Arabidopsis thaliana leaf proteome: NHP-accumulating line pNHP2 versus wild type (1 to 168 of 1350)

Leaves of 28-day-old plants from a second, independent transgenic Arabidopsis line built to accumulate N-hydroxypipecolic acid (NHP) were compared with wild-type leaves. NHP is a mobile signal behind systemic acquired resistance, which primes salicylic-acid-dependent immunity across the whole plant.

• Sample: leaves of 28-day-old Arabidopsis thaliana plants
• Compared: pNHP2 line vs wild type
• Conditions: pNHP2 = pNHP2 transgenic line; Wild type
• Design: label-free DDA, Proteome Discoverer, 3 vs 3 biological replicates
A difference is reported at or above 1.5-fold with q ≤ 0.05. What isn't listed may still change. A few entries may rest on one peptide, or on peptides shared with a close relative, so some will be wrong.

Of 4243 proteins compared, 800 were higher and 550 lower in “pNHP2” than in “Wild type”.

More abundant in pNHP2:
• VPS20.1 (Vacuolar protein sorting-associated protein 20 homolog 1) | 59-fold, 3/3 agree, q=0.0001
• At5g18470 (Curculin-like (Mannose-binding) lectin family protein) | 34-fold, 3/3 agree, q=0.0001
• CKL7 (Casein kinase 1-like protein 7) | 33-fold, 3/3 agree, q=5e-05
• STP13 (Sugar transport protein 13) | 30-fold, 3/3 agree, q=0.0003
• DLO1 (Protein DMR6-LIKE OXYGENASE 1) | 28-fold, 3/3 agree, q=0.0001
• VSR6 (Vacuolar-sorting receptor 6) | 25-fold, 3/3 agree, q=5e-05
• DMR6 (Protein DOWNY MILDEW RESISTANCE 6) | 25-fold, 3/3 agree, q=8e-05
• MDAR3 (Monodehydroascorbate reductase 3) | 25-fold, 3/3 agree, q=0.001
• CHI (Endochitinase CHI) | 19-fold, 3/3 agree, q=5e-05
• At2g14610 (Pathogenesis-related protein 1) | 17-fold, 3/3 agree, q=5e-05
• At1g13470 (Protein of unknown function (DUF1262)) | 15-fold, 3/3 agree, q=0.001
• TIC56 (Protein TIC 56, chloroplastic) | 15-fold, 3/3 agree, q=0.02
• SRC2 (Protein SRC2 homolog) | 14-fold, 3/3 agree, q=0.0005
• VSR7 (Vacuolar-sorting receptor 7) | 14-fold, 3/3 agree, q=0.0001
• At1g68300 (Adenine nucleotide alpha hydrolases-like superfamily protein) | 14-fold, 3/3 agree, q=0.0001
• AMT1-1 (Ammonium transporter 1 member 1) | 13-fold, 3/3 agree, q=8e-05
• PLP2 (Patatin-like protein 2) | 13-fold, 3/3 agree, q=0.002
• LECRK44 (L-type lectin-domain containing receptor kinase IV.4) | 13-fold, 3/3 agree, q=0.0003
• At1g75040 (Pathogenesis-related protein 5) | 13-fold, 3/3 agree, q=6e-05
• BG2 (Glucan endo-1,3-beta-glucosidase, acidic isoform) | 12-fold, 3/3 agree, q=6e-05
• At3g28540 (AAA-ATPase At3g28540) | 12-fold, 3/3 agree, q=0.0002
• EGC2 (EG45-like domain containing protein 2) | 12-fold, 3/3 agree, q=5e-05
• At4g39680 (SAP domain-containing protein) | 12-fold, 3/3 agree, q=0.01
• CYP71B15 (Bifunctional dihydrocamalexate synthase/camalexin synthase) | 10-fold, 3/3 agree, q=0.0002
• CRK6 (Cysteine-rich receptor-like protein kinase 6) | 10-fold, 3/3 agree, q=0.0001
• MLO2 (MLO-like protein 2) | 10-fold, 3/3 agree, q=0.0001
• EDS1 (Protein EDS1) | 9.9-fold, 3/3 agree, q=0.007
• At1g80930 (At1g80930/F23A5_23) | 9.5-fold, 3/3 agree, q=0.0003
• HSP90-7 (Endoplasmin homolog) | 9.4-fold, 3/3 agree, q=6e-05
• PMAT1 (Phenolic glucoside malonyltransferase 1) | 9.4-fold, 3/3 agree, q=0.0005
• PCR1 (Protein PLANT CADMIUM RESISTANCE 1) | 9.4-fold, 3/3 agree, q=0.0002
• UGT87A2 (UDP-glycosyltransferase 87A2) | 9.3-fold, 3/3 agree, q=0.0002
• RLP23 (Receptor like protein 23) | 9.2-fold, 3/3 agree, q=0.0001
• PUB1 (Probable ubiquitin conjugation factor E4) | 9.1-fold, 3/3 agree, q=0.0001
• TRX5 (Thioredoxin H5) | 9-fold, 3/3 agree, q=7e-05
• LYK5 (Protein LYK5) | 8.8-fold, 3/3 agree, q=0.0002
• CRK40 (Cysteine-rich receptor-like protein kinase 40) | 8.8-fold, 3/3 agree, q=0.0003
• PAD4 (Lipase-like PAD4) | 8.7-fold, 3/3 agree, q=0.0002
• APUM2 (Pumilio homolog 2) | 8.2-fold, 3/3 agree, q=0.0002
• PDS5A (Sister chromatid cohesion protein PDS5 homolog A) | 8.1-fold, 3/3 agree, q=8e-05
• At5g55050 (GDSL esterase/lipase At5g55050) | 8-fold, 3/3 agree, q=0.0007
• LTPG5 (Non-specific lipid transfer protein GPI-anchored 5) | 7.9-fold, 3/3 agree, q=0.0002
• PME17 (Probable pectinesterase/pectinesterase inhibitor 17) | 7.7-fold, 3/3 agree, q=0.0009
• RPL36AA (Large ribosomal subunit protein eL42z/eL42y) | 7.6-fold, 3/3 agree, q=0.0001
• VAD1 (Protein VASCULAR ASSOCIATED DEATH 1, chloroplastic) | 7.5-fold, 3/3 agree, q=0.003
• AT4G12290 (Amine oxidase) | 7.4-fold, 3/3 agree, q=0.006
• HEL (Hevein-like preproprotein) | 7.4-fold, 3/3 agree, q=0.0003
• PME41 (Probable pectinesterase/pectinesterase inhibitor 41) | 7.4-fold, 3/3 agree, q=0.0003
• IAN8 (Immune-associated nucleotide-binding protein 8) | 7.3-fold, 3/3 agree, q=0.002
• At1g08370 (mRNA-decapping enzyme-like protein) | 7.2-fold, 3/3 agree, q=0.0007
• RH53 (DEAD-box ATP-dependent RNA helicase 53, mitochondrial) | 7-fold, 3/3 agree, q=0.0001

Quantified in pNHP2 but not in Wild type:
• PER50 (Peroxidase 50) | 3/3 replicates
• F6'H1 (Feruloyl CoA ortho-hydroxylase 1) | 3/3 replicates
• CERK1 (Chitin elicitor receptor kinase 1) | 3/3 replicates
• At1g58225 (Transmembrane protein) | 3/3 replicates
• CSN2 (COP9 signalosome complex subunit 2) | 3/3 replicates
• PKL (CHD3-type chromatin-remodeling factor PICKLE) | 3/3 replicates
• At5g63440 (UPF0235 protein At5g63440) | 3/3 replicates
• CHX17 (Cation/H(+) antiporter 17) | 3/3 replicates
• VIP2 (Probable NOT transcription complex subunit VIP2) | 3/3 replicates
• NADKC (Calmodulin calcium-dependent NAD kinase) | 3/3 replicates
• FOX2 (Berberine bridge enzyme-like 4) | 3/3 replicates
• KTI4 (Kunitz trypsin inhibitor 4) | 3/3 replicates
• PCR2 (Protein PLANT CADMIUM RESISTANCE 2) | 3/3 replicates
• ARD1 (Acireductone dioxygenase 1) | 3/3 replicates
• At5g41100 ((thale cress) hypothetical protein) | 3/3 replicates
• BCB (Blue copper protein) | 3/3 replicates
• AT3G59820 (LETM1-like protein) | 3/3 replicates
• HRD1B (ERAD-associated E3 ubiquitin-protein ligase HRD1B) | 3/3 replicates
• COAD (Phosphopantetheine adenylyltransferase) | 3/3 replicates
• At4g01130 (GDSL esterase/lipase At4g01130) | 3/3 replicates
• ICR3 (Interactor of constitutive active ROPs 3) | 3/3 replicates
• DUR3 (Urea-proton symporter DUR3) | 3/3 replicates
• At3g58600 (Adaptin ear-binding coat-associated protein 1 NECAP-1) | 3/3 replicates
• CKL2 (Casein kinase 1-like protein 2) | 3/3 replicates
• XEG113 (Arabinosyltransferase XEG113) | 3/3 replicates
• CYP81F1 (Cytochrome P450 81F1) | 3/3 replicates
• FMO1 (Probable flavin-containing monooxygenase 1) | 3/3 replicates
• UGE5 (UDP-glucose 4-epimerase 5) | 3/3 replicates
• At4g10330 (Glycine-rich protein) | 3/3 replicates
• PDCB4 (PLASMODESMATA CALLOSE-BINDING PROTEIN 4) | 3/3 replicates
• VPS2.1 (Vacuolar protein sorting-associated protein 2 homolog 1) | 3/3 replicates
• At1g50570 (At1g50570) | 3/3 replicates
• AT3G18035 | 3/3 replicates
• At1g02360 (Chitinase family protein) | 3/3 replicates
• At5g18490 (At5g18490) | 3/3 replicates
• AT4G36090 | 3/3 replicates
• LSM1B (Sm-like protein LSM1B) | 3/3 replicates
• SNAP33 (SNAP25 homologous protein SNAP33) | 3/3 replicates
• APF1 (Aspartyl protease family protein 1) | 3/3 replicates
• EXL2 (Protein EXORDIUM-like 2) | 3/3 replicates
• At2g39420 (Alpha/beta-Hydrolases superfamily protein) | 3/3 replicates
• SLP2 (Shewanella-like protein phosphatase 2) | 3/3 replicates
• MIC10 (MICOS complex subunit MIC10) | 3/3 replicates
• SD17 (Receptor-like serine/threonine-protein kinase SD1-7) | 3/3 replicates
• PTB (Polypyrimidine tract-binding protein homolog 1) | 3/3 replicates
• UGT73B2 (UDP-glucosyl transferase 73B2) | 3/3 replicates
• At2g44240 ((thale cress) hypothetical protein) | 3/3 replicates
• ZIP11 (Zinc transporter 11) | 3/3 replicates
• NAC090 (NAC domain-containing protein 90) | 3/3 replicates
• At3g51980 (ARM repeat superfamily protein) | 3/3 replicates
• AMY1 (Alpha-amylase 1) | 3/3 replicates

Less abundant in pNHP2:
• COR15A (Protein COLD-REGULATED 15A, chloroplastic) | 11-fold, 3/3 agree, q=5e-05
• At1g35220 (unknown protein) | 9.5-fold, 3/3 agree, q=6e-05
• CORI3 (Cystine lyase CORI3) | 8.2-fold, 3/3 agree, q=5e-05
• COR15B (Protein COLD-REGULATED 15B, chloroplastic) | 8.1-fold, 3/3 agree, q=5e-05
• At3g50270 (Anthranilate N-hydroxycinnamoyl/benzoyltransferase-like protein) | 8-fold, 3/3 agree, q=0.0001
• At2g45180 (At2g45180) | 6.6-fold, 3/3 agree, q=7e-05
• ORLIKE (Protein ORANGE-LIKE, chloroplastic) | 5.9-fold, 3/3 agree, q=0.0001
• GSNAP (Gamma-soluble NSF attachment protein) | 5.5-fold, 3/3 agree, q=5e-05
• At4g12980 (Cytochrome b561 and DOMON domain-containing protein At4g12980) | 5.3-fold, 3/3 agree, q=0.003
• RPI4 (Probable ribose-5-phosphate isomerase 4, chloroplastic) | 4.5-fold, 3/3 agree, q=0.0001
• PDCB1 (PLASMODESMATA CALLOSE-BINDING PROTEIN 1) | 4.5-fold, 3/3 agree, q=0.0001
• SECE1 (Preprotein translocase subunit SECE1) | 4.2-fold, 3/3 agree, q=0.003
• At2g20920 ((thale cress) hypothetical protein) | 4.1-fold, 3/3 agree, q=0.0004
• CXE5 (Probable carboxylesterase 5) | 4-fold, 3/3 agree, q=0.005
• IPS2 (Inositol-3-phosphate synthase isozyme 2) | 3.9-fold, 3/3 agree, q=0.004
• At3g43930 (BRCT domain-containing DNA repair protein) | 3.9-fold, 3/3 agree, q=0.03
• GRXC4 (Glutaredoxin-C4) | 3.8-fold, 3/3 agree, q=0.02
• CAS1 (Cycloartenol synthase) | 3.8-fold, 3/3 agree, q=0.0001
• At1g65230 (Transmembrane protein, putative (DUF2358)) | 3.7-fold, 3/3 agree, q=0.0002
• FLA16 (Fasciclin-like arabinogalactan protein 16) | 3.7-fold, 3/3 agree, q=0.0002
• F3H (Naringenin,2-oxoglutarate 3-dioxygenase) | 3.7-fold, 3/3 agree, q=0.0008
• VSP2 (Vegetative storage protein 2) | 3.6-fold, 3/3 agree, q=0.0003
• MAP2B (Methionine aminopeptidase 2B) | 3.6-fold, 3/3 agree, q=0.001
• RD29A (Low-temperature-induced 78 kDa protein) | 3.5-fold, 3/3 agree, q=0.005
• COG2 (Conserved oligomeric Golgi complex subunit 2) | 3.5-fold, 2/2 agree, q=0.0005
• FATA2 (Oleoyl-acyl carrier protein thioesterase 2, chloroplastic) | 3.5-fold, 3/3 agree, q=0.001
• SQE3 (Squalene epoxidase 3) | 3.4-fold, 3/3 agree, q=0.0007
• At1g36280 (Adenylosuccinate lyase) | 3.4-fold, 3/3 agree, q=5e-05
• At5g48790 (LOW PSII ACCUMULATION protein (DUF1995)) | 3.4-fold, 2/2 agree, q=0.0002
• PATL2 (Patellin-2) | 3.3-fold, 3/3 agree, q=5e-05
• EXLA1 (Expansin-like A1) | 3.3-fold, 3/3 agree, q=0.0003
• PATL1 (Patellin-1) | 3.3-fold, 3/3 agree, q=5e-05
• APR3 (5'-adenylylsulfate reductase 3, chloroplastic) | 3.3-fold, 3/3 agree, q=8e-05
• GBSS1 (Granule-bound starch synthase 1, chloroplastic/amyloplastic) | 3.2-fold, 3/3 agree, q=5e-05
• KIN1 (Stress-induced protein KIN1) | 3.2-fold, 3/3 agree, q=0.0001
• LSF2 (Phosphoglucan phosphatase LSF2, chloroplastic) | 3.2-fold, 3/3 agree, q=0.0008
• At1g30910 (MOSC domain-containing protein) | 3.2-fold, 3/3 agree, q=0.0002
• FOLB2 (Dihydroneopterin aldolase 2) | 3.2-fold, 3/3 agree, q=0.0002
• At5g59250 (D-xylose-proton symporter-like 3, chloroplastic) | 3.2-fold, 3/3 agree, q=0.02
• PIP2-1 (Aquaporin PIP2-1) | 3.2-fold, 3/3 agree, q=5e-05
• At4g18440 (Adenylosuccinate lyase) | 3.1-fold, 3/3 agree, q=5e-05
• At5g44410 (Berberine bridge enzyme-like 27) | 3.1-fold, 3/3 agree, q=6e-05
• 5FCL (5-formyltetrahydrofolate cyclo-ligase, mitochondrial) | 3.1-fold, 3/3 agree, q=0.0002
• At1g07440 (Tropinone reductase homolog At1g07440) | 3-fold, 3/3 agree, q=0.0003
• XTH7 (Probable xyloglucan endotransglucosylase/hydrolase protein 7) | 3-fold, 3/3 agree, q=0.0002
• KIN2 (Stress-induced protein KIN2) | 3-fold, 3/3 agree, q=0.0001
• AT3G28290 | 2.9-fold, 3/3 agree, q=9e-05
• APR2 (5'-adenylylsulfate reductase 2, chloroplastic) | 2.9-fold, 3/3 agree, q=6e-05
• NSH3 (Nucleoside hydrolase 3) | 2.9-fold, 2/2 agree, q=0.03
• SEOB (Protein SIEVE ELEMENT OCCLUSION B) | 2.9-fold, 3/3 agree, q=0.0003

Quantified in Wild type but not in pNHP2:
• ANN4 (Annexin D4) | 3/3 replicates
• UGT76C2 (UDP-glycosyltransferase 76C2) | 3/3 replicates
• EXPA11 (Expansin-A11) | 3/3 replicates
• VAR3 (Zinc finger protein VAR3, chloroplastic) | 3/3 replicates
• SDC (Serine decarboxylase) | 3/3 replicates
• At5g06770 (Zinc finger CCCH domain-containing protein 52) | 3/3 replicates
• ISA2 (Isoamylase 2, chloroplastic) | 3/3 replicates
• ndhT (NAD(P)H-quinone oxidoreductase subunit T, chloroplastic) | 3/3 replicates
• At1g76020 (Thioredoxin-like fold domain-containing protein) | 3/3 replicates
• UGT76E11 (UDP-glycosyltransferase 76E11) | 3/3 replicates
• NOA1 (NO-associated protein 1, chloroplastic/mitochondrial) | 3/3 replicates
• AT1G13340 (Regulator of Vps4 activity in the MVB pathway protein) | 3/3 replicates
• At2g18510 (Splicing factor 3B subunit 4) | 3/3 replicates
• TCP14 (Transcription factor TCP14) | 3/3 replicates
• At4g36390 (CDK5RAP1-like protein) | 3/3 replicates
• PLC1 (Phosphoinositide phospholipase C 1) | 3/3 replicates

Many of the strongest increases fall in immune proteins. PR1, PR5, endochitinase CHI, EDS1, DMR6, DLO1 and camalexin synthase CYP71B15 all rise roughly 10 to 28-fold, and the chitin receptor CERK1 is detected only in the transgenic line. Cold-induced COR15A, COR15B and RD29A fall, together with the jasmonate-linked CORI3 and VSP2. The pNHP1 line shows much the same pattern.